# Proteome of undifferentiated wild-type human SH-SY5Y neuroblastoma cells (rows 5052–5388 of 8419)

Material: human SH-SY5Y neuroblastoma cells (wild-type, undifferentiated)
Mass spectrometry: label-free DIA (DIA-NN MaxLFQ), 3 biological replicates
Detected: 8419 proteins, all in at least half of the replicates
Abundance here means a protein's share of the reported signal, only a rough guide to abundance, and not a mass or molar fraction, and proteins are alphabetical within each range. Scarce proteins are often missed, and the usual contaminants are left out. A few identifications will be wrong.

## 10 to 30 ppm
Alpha- and gamma-adaptin-binding protein p34 (AAGAB); ATP-binding cassette sub-family B member 10, mitochondrial (ABCB10); ATP-binding cassette sub-family B member 6 (ABCB6); Mitochondrial potassium channel ATP-binding subunit (ABCB8); Acyl-coenzyme A thioesterase 11 (ACOT11); AF4/FMR2 family member 4 (AFF4); Protein argonaute-1 (AGO1); Protein argonaute-3 (AGO3); A-kinase anchor protein 1, mitochondrial (AKAP1); Mitochondrial 10-formyltetrahydrofolate dehydrogenase (ALDH1L2); Dol-P-Man:Man(5)GlcNAc(2)-PP-Dol alpha-1,3-mannosyltransferase (ALG3); Ankyrin-3 (ANK3); Apoptotic protease-activating factor 1 (APAF1); Amyloid beta precursor protein binding family B member 1 (APBB1).
Brefeldin A-inhibited guanine nucleotide-exchange protein 2 (ARFGEF2); Rho GTPase-activating protein 10 (ARHGAP10); Rho guanine nucleotide exchange factor 18 (ARHGEF18); AT-rich interactive domain-containing protein 5B (ARID5B); ADP-ribosylation factor-like protein 2-binding protein (ARL2BP); ADP-ribosylation factor-like protein 6 (ARL6); Arrestin domain-containing protein 3 (ARRDC3); Histone chaperone ASF1B (ASF1B); Autophagy protein 5 (ATG5); Atrophin-1 (ATN1); V-type proton ATPase 116 kDa subunit a 2 (ATP6V0A2); Autism susceptibility gene 2 protein (AUTS2); BAG family molecular chaperone regulator 3 (BAG3); B-cell lymphoma 3 protein (BCL3).
Baculoviral IAP repeat-containing protein 2 (BIRC2); BolA-like protein 3 (BOLA3); BLOC-1-related complex subunit 6 (BORCS6); Bromodomain-containing protein 1 (BRD1); Bromodomain-containing protein 9 (BRD9); Glycoprotein-N-acetylgalactosamine 3-beta-galactosyltransferase 1 (C1GALT1); UPF0690 protein C1orf52 (C1orf52); Complement C1q tumor necrosis factor-related protein 5 (C1QTNF5); Calcium/calmodulin-dependent protein kinase type 1D (CAMK1D); Caskin-2 (CASKIN2); Caspase-9 (CASP9); Caveolae-associated protein 3 (CAVIN3); Chromobox protein homolog 2 (CBX2); Cyclin-A2 (CCNA2).
CD109 antigen (CD109); CD276 antigen (CD276); CD82 antigen (CD82); Codanin-1 (CDAN1); M-phase inducer phosphatase 3 (CDC25C); Cell division control protein 45 homolog (CDC45); Centrosomal protein of 57 kDa (CEP57); Choline/ethanolamine kinase (CHKB); N-chimaerin (CHN1); Chondroitin sulfate synthase 2 (CHPF); Protein Churchill (CHURC1); Protein capicua homolog (CIC); Protein CLN8 (CLN8); Clusterin (CLU).
CCR4-NOT transcription complex subunit 11 (CNOT11); Cytochrome c oxidase assembly factor 6 homolog (COA6); COMM domain-containing protein 1 (COMMD1); E3 ubiquitin-protein ligase COP1 (COP1); Ubiquinone biosynthesis monooxygenase COQ6, mitochondrial (COQ6); Capping protein-inhibiting regulator of actin dynamics (CRACD); Protein disulfide isomerase CRELD1 (CRELD1); D-2-hydroxyglutarate dehydrogenase, mitochondrial (D2HGDH); ATP-dependent RNA helicase DDX51 (DDX51); Probable ATP-dependent RNA helicase DDX60-like (DDX60L); Probable ATP-dependent RNA helicase DHX40 (DHX40); Dystrophin (DMD); DNL-type zinc finger protein (DNLZ); DNA (cytosine-5)-methyltransferase 3A (DNMT3A).
Dihydropyrimidinase-related protein 5 (DPYSL5); Dual serine/threonine and tyrosine protein kinase (DSTYK); Denticleless protein homolog (DTL); Dysbindin (DTNBP1); Dynein light chain 1, cytoplasmic (DYNLL1); Dynein light chain 2, cytoplasmic (DYNLL2); Extracellular matrix protein 1 (ECM1); Erythroid differentiation-related factor 1 (EDRF1); EEF1A lysine methyltransferase 4 (EEF1AKMT4); Eukaryotic elongation factor 2 kinase (EEF2K); Embigin (EMB); ERO1-like protein beta (ERO1B); Splicing factor ESS-2 homolog (ESS2); Electron transfer flavoprotein-ubiquinone oxidoreductase, mitochondrial (ETFDH).
Oxaloacetate tautomerase FAHD2A, mitochondrial (FAHD2A); Protein FAM136A (FAM136A); Phenylalanine--tRNA ligase, mitochondrial (FARS2); F-box/LRR-repeat protein 8 (FBXL8); F-box only protein 38 (FBXO38); F-box only protein 4 (FBXO4); F-box only protein 5 (FBXO5); F-box only protein 9 (FBXO9); F-box/WD repeat-containing protein 2 (FBXW2); F-box/WD repeat-containing protein 9 (FBXW9); Protein fem-1 homolog B (FEM1B); Forkhead box protein C1 (FOXC1); Flap endonuclease GEN homolog 1 (GEN1); Glutaredoxin-1 (GLRX).
Glycolipid transfer protein (GLTP); Golgin subfamily A member 1 (GOLGA1); Glycerol-3-phosphate acyltransferase 4 (GPAT4); Glutathione S-transferase theta-1 (GSTT1); General transcription factor IIH subunit 3 (GTF2H3); GTP-binding protein 1 (GTPBP1); GTP-binding protein 8 (GTPBP8); Glucoside xylosyltransferase 1 (GXYLT1); Factor VII-activating protease (HABP2); Very-long-chain (3R)-3-hydroxyacyl-CoA dehydratase 1 (HACD1); Histone deacetylase 8 (HDAC8); HEAT repeat-containing protein 5A (HEATR5A); Biotin--protein ligase (HLCS); High mobility group protein 20A (HMG20A).
High mobility group protein HMGI-C (HMGA2); Non-histone chromosomal protein HMG-17 (HMGN2); Protein Hook homolog 2 (HOOK2); Checkpoint protein HUS1 (HUS1); Intraflagellar transport protein 52 homolog (IFT52); Intraflagellar transport protein 88 homolog (IFT88); Inositol polyphosphate-4-phosphatase type I A (INPP4A); Inositol polyphosphate-5-phosphatase A (INPP5A); Integrator complex subunit 14 (INTS14); Integrator complex subunit 8 (INTS8); Integrator complex subunit 9 (INTS9); Importin-13 (IPO13); Inositol 1,4,5-trisphosphate-gated calcium channel ITPR1 (ITPR1); Protein ITPRID2 (ITPRID2).
Jupiter microtubule associated homolog 1 (JPT1); Katanin p60 ATPase-containing subunit A1 (KATNA1); Dyslexia-associated protein KIAA0319-like protein (KIAA0319L); Kinesin-like protein KIF13A (KIF13A); Kinesin-like protein KIF3B (KIF3B); Kelch-like protein 29 (KLHL29); Kelch-like protein 42 (KLHL42); Krev interaction trapped protein 1 (KRIT1); Leukocyte receptor cluster member 9 (LENG9); Leucine-rich repeat-containing G-protein coupled receptor 5 (LGR5); LIM domain kinase 2 (LIMK2); Lon protease homolog 2, peroxisomal (LONP2); LON peptidase N-terminal domain and RING finger protein 2 (LONRF2); Phosphatidate phosphatase LPIN2 (LPIN2).
Low-density lipoprotein receptor-related protein 10 (LRP10); Volume-regulated anion channel subunit LRRC8C (LRRC8C); LysM and putative peptidoglycan-binding domain-containing protein 2 (LYSMD2); Protein LZIC (LZIC); Protein mab-21-like 2 (MAB21L2); Macoilin (MACO1); Transcription factor MafG (MAFG); Beta-mannosidase (MANBA); Mitogen-activated protein kinase 7 (MAPK7); Mitogen-activated protein kinase 8 (MAPK8); Meiosis regulator and mRNA stability factor 1 (MARF1); Malonyl-CoA-acyl carrier protein transacylase, mitochondrial (MCAT); Mapk-regulated corepressor-interacting protein 1 (MCRIP1); Midkine (MDK).
RNA N(6)-adenosine-methyltransferase METTL16 (METTL16); RNA-binding E3 ubiquitin-protein ligase MEX3C (MEX3C); Molybdate-anion transporter (MFSD5); Calcium uptake protein 2, mitochondrial (MICU2); Migration and invasion enhancer 1 (MIEN1); Corrinoid adenosyltransferase MMAB (MMAB); ER membrane protein complex subunit 5 (MMGT1); Large ribosomal subunit protein uL30m (MRPL30); Small ribosomal subunit protein uS11m (MRPS11); Small ribosomal subunit protein bS18m (MRPS18C); Myb/SANT-like DNA-binding domain-containing protein 2 (MSANTD2); NADH-ubiquinone oxidoreductase chain 4 (MT-ND4); Mitochondrial amidoxime-reducing component 1 (MTARC1); Methenyltetrahydrofolate synthase domain-containing protein (MTHFSD).
Phosphatidylinositol-3-phosphate phosphatase MTMR1 (MTMR1); Unconventional myosin-Va (MYO5A); N-acylneuraminate-9-phosphatase (NANP); Nibrin (NBN); Nck-associated protein 5-like (NCKAP5L); Nucleolus and neural progenitor protein (NEPRO); Non-homologous end-joining factor 1 (NHEJ1); NK-tumor recognition protein (NKTR); NLR family member X1 (NLRX1); Ribosyldihydronicotinamide dehydrogenase [quinone] (NQO2); Nuclear receptor subfamily 2 group C member 2 (NR2C2); Protein FAN (NSMAF); 2'-5'-oligoadenylate synthase 3 (OAS3); ATPase PAAT (PAAT).
Paralemmin-3 (PALM3); Programmed cell death protein 6 (PDCD6); PDZ and LIM domain protein 2 (PDLIM2); 6-phosphofructo-2-kinase/fructose-2,6-bisphosphatase 2 (PFKFB2); Lysine-specific demethylase PHF2 (PHF2); Phytanoyl-CoA dioxygenase, peroxisomal (PHYH); Phosphatidylinositol 4-kinase beta (PI4KB); GPI ethanolamine phosphate transferase 3, catalytic subunit (PIGO); GPI alpha-1,4-mannosyltransferase I, stabilizing subunit (PIGX); Phosphoinositide 3-kinase adapter protein 1 (PIK3AP1); Phosphatidylinositol 3-kinase regulatory subunit beta (PIK3R2); PIN2/TERF1-interacting telomerase inhibitor 1 (PINX1); Lysosomal phospholipase A and acyltransferase (PLA2G15); Pleckstrin homology domain-containing family A member 1 (PLEKHA1).
Polyisoprenoid diphosphate/phosphate phosphohydrolase PLPP6 (PLPP6); Paraneoplastic antigen-like protein 8C (PNMA8C); Protein O-linked-mannose beta-1,4-N-acetylglucosaminyltransferase 2 (POMGNT2); Ribonuclease P protein subunit p29 (POP4); Protein phosphatase 1 regulatory subunit 21 (PPP1R21); Serine/threonine-protein phosphatase 2A regulatory subunit B'' subunit beta (PPP2R3B); Inactive tyrosine-protein kinase PRAG1 (PRAG1); Protein arginine N-methyltransferase 2 (PRMT2); Major prion protein (PRNP); Prostamide/prostaglandin F synthase (PRXL2B); Peroxiredoxin-like 2C (PRXL2C); Proline-serine-threonine phosphatase-interacting protein 2 (PSTPIP2); Protein prenyltransferase alpha subunit repeat-containing protein 1 (PTAR1); Prostaglandin reductase 3 (PTGR3).
Protein tyrosine phosphatase type IVA 2 (PTP4A2); Tyrosine-protein phosphatase non-receptor type 13 (PTPN13); Receptor-type tyrosine-protein phosphatase mu (PTPRM); Receptor-type tyrosine-protein phosphatase S (PTPRS); Glutamine and serine-rich protein 1 (QSER1); Ras-related protein Rab-4B (RAB4B); Ral GTPase-activating protein subunit alpha-2 (RALGAPA2); Ran-binding protein 10 (RANBP10); Ran-binding protein 6 (RANBP6); Ras GTPase-activating protein nGAP (RASAL2); Roquin-2 (RC3H2); RCC1 domain-containing protein 1 (RCCD1); Receptor expression-enhancing protein 3 (REEP3); Ral guanine nucleotide dissociation stimulator-like 2 (RGL2).
RAB6A-GEF complex partner protein 2 (RGP1); Inactive rhomboid protein 1 (RHBDF1); Guanine nucleotide exchange factor subunit RIC1 (RIC1); Regulator of microtubule dynamics protein 3 (RMDN3); E3 ubiquitin-protein ligase RNF10 (RNF10); E3 ubiquitin-protein ligase RNF126 (RNF126); E3 ubiquitin-protein ligase RNF149 (RNF149); E3 ubiquitin-protein ligase RING2 (RNF2); Roundabout homolog 1 (ROBO1); Putative RNA polymerase II subunit B1 CTD phosphatase RPAP2 (RPAP2); Active regulator of SIRT1 (RPS19BP1); Pseudouridylate synthase RPUSD4, mitochondrial (RPUSD4); Ras-related GTP-binding protein C (RRAGC); Ribosomal RNA-processing protein 7 homolog A (RRP7A).
Lysine-specific demethylase 9 (RSBN1); NAD(P)H oxidoreductase RTN4IP1, mitochondrial (RTN4IP1); Retinoic acid receptor RXR-beta (RXRB); Succinate dehydrogenase assembly factor 3, mitochondrial (SDHAF3); Semaphorin-4F (SEMA4F); Sentrin-specific protease 1 (SENP1); Sentrin-specific protease 6 (SENP6); Histone-lysine N-methyltransferase SETD7 (SETD7); Histone-lysine N-methyltransferase SETMAR (SETMAR); Sharpin (SHARPIN); SH3KBP1-binding protein 1 (SHKBP1); Serine/threonine-protein kinase SIK3 (SIK3); Signal-induced proliferation-associated 1-like protein 1 (SIPA1L1); Spindle and kinetochore-associated protein 2 (SKA2).
Reduced folate transporter (SLC19A1); Neutral amino acid transporter A (SLC1A4); Mitochondrial glutathione transporter SLC25A40 (SLC25A40); Mitochondrial outer membrane protein SLC25A46 (SLC25A46); Sodium bicarbonate cotransporter 3 (SLC4A7); SNARE-associated protein Snapin (SNAPIN); Sorting nexin-11 (SNX11); Sorting nexin-24 (SNX24); Sorting nexin-25 (SNX25); Sortilin (SORT1); Transcription factor Sp1 (SP1); Spindlin interactor and repressor of chromatin-binding protein (SPINDOC); Signal peptide peptidase-like 2B (SPPL2B); Sulfide:quinone oxidoreductase, mitochondrial (SQOR).
Sterol regulatory element-binding protein 1 (SREBF1); Serine/arginine-rich splicing factor 2 (SRSF2); Protein phosphatase Slingshot homolog 1 (SSH1); Signal transducing adapter molecule 1 (STAM); START domain-containing protein 10 (STARD10); StAR-related lipid transfer protein 7, mitochondrial (STARD7); Signal transducer and activator of transcription 5B (STAT5B); Serine/threonine-protein kinase 11-interacting protein (STK11IP); Syntaxin-2 (STX2); Synapse-associated protein 1 (SYAP1); Rho GTPase-activating protein SYDE1 (SYDE1); TATA box-binding protein-associated factor RNA polymerase I subunit C (TAF1C); Transcription initiation factor TFIID subunit 4 (TAF4); Serine/threonine-protein kinase TAO2 (TAOK2).
TATA-box-binding protein (TBP); Transcription factor 4 (TCF4); Tectonin beta-propeller repeat-containing protein 1 (TECPR1); Testis-expressed protein 30 (TEX30); Transcription factor AP-2-beta (TFAP2B); Homeobox protein TGIF2LX (TGIF2LX); Protein timeless homolog (TIMELESS); Serine/threonine-protein kinase tousled-like 1 (TLK1); Transmembrane protein 168 (TMEM168); Transmembrane protein 231 (TMEM231); Novel acetylcholine receptor chaperone (TMEM35A); Transmembrane protein 41B (TMEM41B); Transmembrane protein 87B (TMEM87B); Trinucleotide repeat-containing gene 6B protein (TNRC6B).
DNA topoisomerase 3-beta-1 (TOP3B); Taperin (TPRN); Trafficking protein particle complex subunit 6B (TRAPPC6B); Trafficking protein particle complex subunit 8 (TRAPPC8); Zinc finger protein RFP (TRIM27); tRNA (guanine(10)-N(2))-methyltransferase TRMT11 (TRMT11); tRNA selenocysteine 1-associated protein 1 (TRNAU1AP); Tetraspanin-14 (TSPAN14); Transcription termination factor 2 (TTF2); Tubulin alpha-4A chain (TUBA4A); Gamma-tubulin complex component 6 (TUBGCP6); Terminal uridylyltransferase 4 (TUT4); tRNA wybutosine-synthesizing protein 3 homolog (TYW3); Ubiquitin-ribosomal protein eL40 fusion protein (UBA52).
Ubiquitin-like modifier-activating enzyme 7 (UBA7); Ubiquitin-conjugating enzyme E2 C (UBE2C); Ubiquitin-conjugating enzyme E2 J1 (UBE2J1); Ubiquilin-4 (UBQLN4); E3 ubiquitin-protein ligase UBR1 (UBR1); Ubiquitin carboxyl-terminal hydrolase isozyme L3 (UCHL3); Uracil-DNA glycosylase (UNG); RING finger protein unkempt homolog (UNK); Upstream stimulatory factor 1 (USF1); Ubiquitin carboxyl-terminal hydrolase 36 (USP36); UV radiation resistance-associated gene protein (UVRAG); Valine--tRNA ligase, mitochondrial (VARS2); WW domain-binding protein 4 (WBP4); WD repeat and coiled-coil-containing protein (WDCP).
WD repeat and FYVE domain-containing protein 2 (WDFY2); WD repeat-containing protein 41 (WDR41); WD repeat-containing protein 47 (WDR47); WD repeat-containing protein WRAP73 (WRAP73); Solute carrier family 53 member 1 (XPR1); Xylosyltransferase 1 (XYLT1); YEATS domain-containing protein 4 (YEATS4); Protein YIPF6 (YIPF6); Zinc finger BED domain-containing protein 4 (ZBED4); Zinc finger TRAF-type-containing protein 1 (ZFTRAF1); Zinc finger FYVE domain-containing protein 21 (ZFYVE21); Zinc finger matrin-type protein 2 (ZMAT2); Zinc finger protein 148 (ZNF148); Zinc finger protein 830 (ZNF830).
Zinc finger ZZ-type and EF-hand domain-containing protein 1 (ZZEF1).